# SCO2838 – Glucanase, Streptomyces coelicolor

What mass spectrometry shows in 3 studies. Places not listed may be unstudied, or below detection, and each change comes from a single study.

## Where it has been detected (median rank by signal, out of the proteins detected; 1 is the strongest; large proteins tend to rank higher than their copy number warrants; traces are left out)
- cultured cells: #1300 of 2000 (2 studies, 1300 to 1400)

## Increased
- 65 h vs 33 h after inoculation (after vs before phosphate depletion) [mycelium of Streptomyces coelicolor M1152 from batch fermentations]: 2.9-fold (n=3)

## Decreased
- strain 2H1A vs wild type [Streptomyces coelicolor colonies grown on SFM agar]: 1.6-fold (n=3)
- strain 2H1I vs wild type [Streptomyces coelicolor colonies grown on SFM agar]: 2.6-fold (n=3)
- strain 8H1B vs wild type [Streptomyces coelicolor colonies grown on SFM agar]: 2-fold (n=3)
- strain 9H1A vs wild type [Streptomyces coelicolor colonies grown on SFM agar]: 2.4-fold (n=3)
- strain 9H1B vs wild type [Streptomyces coelicolor colonies grown on SFM agar]: 2.4-fold (n=3)